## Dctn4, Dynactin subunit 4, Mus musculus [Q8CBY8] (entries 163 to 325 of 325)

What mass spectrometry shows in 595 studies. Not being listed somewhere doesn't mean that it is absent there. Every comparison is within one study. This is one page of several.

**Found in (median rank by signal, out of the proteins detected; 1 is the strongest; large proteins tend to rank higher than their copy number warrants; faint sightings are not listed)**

- brown adipose tissue | no. 2400 of 5600 (6 studies, 960 to 3200)
- soleus muscle | no. 2200 of 4900 (4 studies, 1800 to 2500)
- late 2-cell embryo | no. 2300 of 5200 (2 studies, 2300 to 2400)
- subcutaneous white adipose tissue | no. 2500 of 6100 (3 studies, 2500 to 3500)
- tendon | no. 1900 of 3600 (1 study)
- naive CD8+ T cells | no. 2200 of 4700 (2 studies, 1600 to 2900)
- bone marrow pro/pre-B cells | no. 2100 of 4200 (1 study)
- pluripotent stem cells | no. 2700 of 7000 (1 study)
- thymus | no. 2900 of 7800 (3 studies, 2200 to 3300)
- lymph node fibroblastic reticular cells | no. 1700 of 2800 (1 study)
- E0771 cells | no. 2500 of 6000 (1 study)
- cardiac outflow tract | no. 2600 of 6200 (1 study)
- microglia | no. 2600 of 6100 (8 studies, middle half 2400 to 3100)
- kidney | no. 2500 of 5800 (18 studies, middle half 2000 to 3100)
- RAW264.7 cells (Mus musculus with Streptococcus suis) | no. 1800 of 2800 (1 study)
- Paneth cells (Mus musculus with Salmonella enterica) | no. 2300 of 4600 (1 study)
- spleen B cells | no. 2600 of 5900 (2 studies, 2400 to 2800)
- pancreas | no. 2900 of 7400 (2 studies, 2800 to 3000)
- cortical GFP-negative cells | no. 2100 of 3900 (2 studies, 1700 to 2500)
- immortalized bone marrow-derived macrophages | no. 2200 of 4300 (4 studies, 1500 to 2900)
- mast cells | no. 2800 of 6600 (1 study)
- RAW264.7 cells | no. 2400 of 5100 (4 studies, 900 to 3300)
- kidney tubules | no. 2700 of 6100 (2 studies, 2400 to 2900)
- distal colon | no. 2600 of 6000 (1 study)
- colon | no. 3000 of 7500 (5 studies, 1500 to 3700)
- bone marrow-derived dendritic cells | no. 1900 of 3200 (1 study)
- subcutaneous adipose tissue | no. 2700 of 6200 (2 studies, 2500 to 2900)
- MII oocytes | no. 2500 of 5200 (2 studies)
- aorta | no. 2400 of 4800 (1 study)
- BV-2 cells | no. 2700 of 6200 (3 studies, 2500 to 3200)
- primary myoblasts | no. 2500 of 5000 (2 studies, 2100 to 2900)
- B16-F10 cells | no. 3000 of 7400 (1 study)
- γδT17 cells | no. 2700 of 6100 (1 study)
- mIMCD-3 cells | no. 2500 of 5100 (2 studies, 1300 to 3700)
- bone marrow monocytes | no. 2200 of 4100 (1 study)
- muscle | no. 2100 of 3500 (1 study)
- osteoclasts | no. 2100 of 3400 (1 study)
- intestinal epithelial cells | no. 3000 of 7300 (1 study)
- proximal colon | no. 2700 of 5900 (1 study)
- small intestine epithelium | no. 2300 of 4200 (2 studies, 1900 to 2700)
- Paneth cells | no. 2400 of 4600 (1 study)
- C2C12 myotubes | no. 2200 of 3700 (4 studies, 1600 to 3300)
- quadriceps muscle | no. 2300 of 4200 (2 studies, 1900 to 2700)
- lineage-negative bone marrow cells | no. 2300 of 4000 (1 study)
- NIH-3T3 cells | no. 2600 of 5300 (6 studies, 1800 to 3200)
- oocytes | no. 2200 of 3700 (3 studies, 1700 to 2900)
- muscle-tendon junction | no. 2100 of 3400 (1 study)
- skeletal muscle | no. 2200 of 3700 (9 studies, middle half 1600 to 2700)
- Hepa 1-6 cells | no. 2800 of 6100 (2 studies, 2600 to 3100)
- Th2 cells | no. 3100 of 7200 (2 studies, 2800 to 3400)
- peritoneal exudate cells | no. 2500 of 4700 (1 study)
- hippocampal CA pyramidal cell layer | no. 2200 of 3800 (1 study)
- colon (Mus musculus with Citrobacter rodentium) | no. 2500 of 4700 (1 study)
- ileum | no. 2900 of 6100 (1 study)
- splenic red pulp macrophages | no. 3000 of 6400 (1 study)
- epididymal white adipose tissue | no. 2700 of 5500 (4 studies, 1800 to 3400)
- pancreatic cancer organoids | no. 2700 of 5100 (1 study)
- T cells | no. 3100 of 6800 (2 studies, 2700 to 3500)
- spermatocytes | no. 3100 of 7000 (1 study)
- activated splenocytes | no. 2700 of 5000 (1 study)
- ovary | no. 3100 of 6900 (2 studies, 2500 to 3700)
- blastocyst | no. 2700 of 5100 (2 studies, 1900 to 3500)
- embryonic stem cells | no. 2800 of 5500 (18 studies, middle half 2300 to 3100)
- gastruloids | no. 2800 of 5000 (1 study)
- reprogrammed hepatocytes | no. 2400 of 3800 (1 study)
- gastric epithelial cells | no. 2600 of 4400 (1 study)
- activated CD4+ T cells | no. 2700 of 4600 (2 studies, 2600 to 2700)
- blood myeloid cells | no. 3100 of 6000 (1 study)
- dentate gyrus granule cell layer | no. 2400 of 3700 (1 study)
- gastrocnemius muscle | no. 2400 of 3800 (4 studies, 1600 to 2700)
- pancreatic epithelial cells | no. 2900 of 5400 (1 study)
- liver | no. 3100 of 5700 (49 studies, middle half 2600 to 3600)
- induced regulatory T cells | no. 2500 of 3800 (1 study)
- kidney medullary cells | no. 2600 of 4200 (1 study)
- BMA3.1A7 cells | no. 3100 of 5500 (1 study)
- leukemia stem cells | no. 3200 of 6100 (2 studies, 2500 to 4000)
- sublingual gland | no. 2600 of 3900 (1 study)
- intestinal organoids | no. 3100 of 5300 (2 studies, 2600 to 3600)
- submandibular gland | no. 2600 of 3900 (1 study)
- pancreatic cancer cells | no. 3600 of 7100 (1 study)
- Hoxb8-derived neutrophils | no. 2700 of 3900 (1 study)
- naive CD4+ T cells | no. 2900 of 4500 (1 study)
- AML cells | no. 3300 of 5600 (1 study)
- J774A.1 cells | no. 3400 of 5900 (1 study)
- small intestine | no. 3500 of 6000 (2 studies, 3300 to 3600)
- intestine | no. 4000 of 7800 (2 studies, 3000 to 5100)
- Ba/F3 cells | no. 3500 of 5700 (1 study)
- colon epithelium (Mus musculus with Citrobacter rodentium) | no. 3700 of 6300 (1 study)
- marginal zone B cells | no. 3300 of 4900 (1 study)
- splenic marginal zone B cells | no. 3300 of 4900 (1 study)
- hematopoietic progenitor cells | no. 3900 of 6600 (1 study)
- immortalized macrophages | no. 3400 of 4900 (1 study)
- hepatocytes | no. 4100 of 7100 (2 studies, 4100 to 4200)
- MH22a cells | no. 3900 of 6300 (1 study)
- CGR8 cells | no. 3900 of 6000 (1 study)

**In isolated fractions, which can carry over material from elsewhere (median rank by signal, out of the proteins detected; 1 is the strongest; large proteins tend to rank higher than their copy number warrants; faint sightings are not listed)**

- retina, membranes | no. 430 of 4200 (1 study)
- lung, soluble fraction | no. 300 of 1900 (1 study)
- macrophages, ribosomes | no. 340 of 1400 (1 study)
- cortical neurons, membranes | no. 520 of 1900 (1 study)
- neocortex, 80S ribosomes | no. 590 of 2200 (1 study)
- C2C12 cells, cytoplasm | no. 1200 of 6900 (1 study)
- gastrocnemius muscle, soluble fraction | no. 930 of 4300 (1 study)
- cortical neuron neurites, neurites | no. 1000 of 4500 (1 study)
- brain and spinal cord, myelin | no. 1000 of 4400 (1 study)
- heart left ventricle, soluble fraction | no. 1200 of 5500 (1 study)
- cortical neuron soma, soma | no. 1200 of 5800 (1 study)
- frontal cortex, synaptosomes | no. 900 of 3000 (1 study)
- C2C12 cells, nucleus | no. 1300 of 5800 (1 study)
- striatum, synaptosomes | no. 1600 of 7800 (1 study)
- brain microvessels, microvascular fragments | no. 1800 of 9100 (1 study)
- bone marrow, cytoplasm | no. 1600 of 7300 (1 study)
- hippocampus, cytosol | no. 1700 of 7800 (1 study)
- cerebral cortex, synaptoneurosomes | no. 1800 of 8600 (1 study)
- small intestinal epithelial cells, membranes | no. 1600 of 6400 (1 study)
- hippocampus, synaptosomes | no. 1800 of 6600 (2 studies, 1300 to 2300)
- cerebral cortex, cytosol | no. 2000 of 8200 (1 study)
- cerebral cortex, synaptosomes | no. 2000 of 8100 (1 study)

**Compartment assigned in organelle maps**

- actin cytoskeleton | kidney, liver

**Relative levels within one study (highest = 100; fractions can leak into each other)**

- brain 100, kidney 56, liver 41
- cultured microglia 100, BV-2 cells 53, microglia 47
- brain 100, kidney 54, liver 41
- brain 100, heart 53, large intestine 48, gonadal adipose tissue 46, down to liver 23
- fractions of 4T1 cells: 2800 g pellet 100, large extracellular vesicles 79, small extracellular vesicles 47, blebbisomes 35, down to motile vesicles 12

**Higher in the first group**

- single pre-implantation mouse embryos; mTOR inhibitor (5 days) vs normal E4.5: 1.6× (n=4)
- membrane fraction of bone marrow cells from INR leukemic mice co-cultured with bone marrow endothelial cells; Compound 27 Elovl1 inhibitor (7 days) vs vehicle: 2.5× (n=3)
- mouse embryonic stem cell-derived gastruloids; 120 h vs 0 h: 1.6× (n=3)
- neutrophils differentiated from mouse Hoxb8 cells for 4 days vs mouse Hoxb8 cell-derived progenitors, before differentiation; day 4 neutrophils vs day 0 progenitors, control cells: 1.9× (n=3)
- immortalized bone-marrow-derived macrophages from mice; transfected Kdo2-lipid A (1 ng/mL, 24 h) vs untreated: 3× (n=3)
- immortalized mouse macrophages (wild type); LPS (24 h) vs untreated: 1.9× (n=3)
- cytoplasmic fraction of livers from 3-month-old C57BL/6 mice; hepatocyte-specific Atg7 knockout vs control: 1.7×
- cytoplasmic fraction of livers from 3-month-old C57BL/6 mice; hepatocyte Atg7 knockout with p62 S351A vs control: 1.8×
- mouse NIH-3T3 fibroblasts; valinomycin with oleic acid vs valinomycin alone: quantified only in Valinomycin + oleic acid (n=3)
- RAW264.7-Dox-Cas9 mouse macrophage cells with Cas9 induced by doxycycline; Psmb7 knockout vs ROSA control knockout, both stimulated with LPS: 1.5× (n=3)

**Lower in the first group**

- brain of mice; aged vs postnatal day 25: 2.2× (n=3)
- EpCAM+ colonic epithelial cells sorted from distal colon of C57BL/6 mice; wild-type C. rodentium-attached cells (6 dpi) vs uninfected: 1.4× (n=3)
- inguinal white adipose tissue of adult male C57BL/6J mice; high-fat diet-induced obesity vs chow-fed control: 1.7× (n=5)
- lung tissue of mice; bleomycin vs saline, in Vcan heterozygous mice: 1.8× (n=3)
- oocytes isolated from mouse ovaries; postnatal day 15 vs day 10: 1.5× (n=6)
- right ventricle of mice; Pkp2 conditional knockout vs control: 1.4× (n=5)

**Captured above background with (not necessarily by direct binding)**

- streptavidin pull-downs of biotinylated proteins from cortex of adult mice with astrocyte-specific AAV expression; astrocyte TurboID pull-down vs tdTomato control pull-down, both PBS-injected: 4.7× (n=3)
- streptavidin pull-downs of biotinylated proteins from cortex of adult mice with astrocyte-specific AAV expression; astrocyte TurboID pull-down vs tdTomato control pull-down, both LPS-injected: 7.4× (n=3)
- streptavidin pull-downs of biotinylated proteins from isolated cortical blood vessels of adult mice with astrocyte-specific AAV expression; astrocyte TurboID endfoot pull-down vs tdTomato control pull-down, both PBS-injected: 2.3× (n=3)
- streptavidin pull-downs from cortex of adult mice; Camk2a-TurboID neuron pull-down vs no-TurboID control pull-down: 5.7× (n=3)
- streptavidin pull-downs from medial forebrain bundle of adult mice with APEX2 expressed in dopaminergic neurons; APEX2 labeling vs APEX2-negative control: quantified only in MFB APEX2 (n=4)
- streptavidin pull-downs from plantar paw skin of adult mice fed biotin water; Advillin-Cre TurboID vs Cre-negative control, both given biotin water: 4.6× (n=9)
- pull-downs with biotinylated peptides from sciatic nerve axoplasm of mice; R3 peptide pull-down vs A3 control peptide pull-down: quantified only in R3 peptide (n=3)
- pull-downs with biotinylated peptides from sciatic nerve axoplasm of mice; R4 peptide pull-down vs N4 control peptide pull-down: 9.6× (n=3)
- streptavidin pull-downs from ventral midbrain of adult mice with APEX2 expressed in dopaminergic neurons; APEX2 labeling vs APEX2-negative control: quantified only in VM APEX2 (n=4)

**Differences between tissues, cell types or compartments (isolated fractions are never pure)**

- extracellular vesicles from mouse 4T1 breast cancer cells; MoVes vs small EVs: 3.4× lower (n=3)
- extracellular vesicles from mouse 4T1 breast cancer cells; MoVes vs large EVs: 7.4× lower (n=3)
- Mus musculus; brain capillary fraction vs whole brain lysate: 2.2× lower (n=4)
- Mus musculus; isolated brain endothelial cells vs full brain tissue: 1.8× lower (n=4)
- Mus musculus synaptic membranes; cerebellum vs hippocampus, males: 2× higher (n=4)
- Mus musculus; kidney vs brain: 1.8× lower (n=2)
- Mus musculus; kidney vs brain: 1.9× lower (n=2)
- Mus musculus nuclear extract; kidney vs liver, ZT4: 1.6× higher (n=3)
- Mus musculus; liver vs brain: 2.4× lower (n=2)
- Mus musculus; liver vs brain: 2.5× lower (n=2)
- Mus musculus nuclear extract; lung vs liver, ZT7: 2.9× higher (n=3)
- Mus musculus nuclear extract; lung vs liver, ZT10: 2.8× higher (n=3)
- Mus musculus; sorted mast cells vs total peritoneal exudate cells: 1.7× higher (n=6)
- Mus musculus; outer nuclear layer vs photoreceptor segments, in control mice: 1.8× lower (n=6)

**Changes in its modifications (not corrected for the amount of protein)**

- S203 phosphorylation (Q8CBY8): 3T3-L1 adipocytes differentiated in culture from fibroblasts; insulin stimulation vs no insulin, both untreated: quantified only in control insulin (n=4)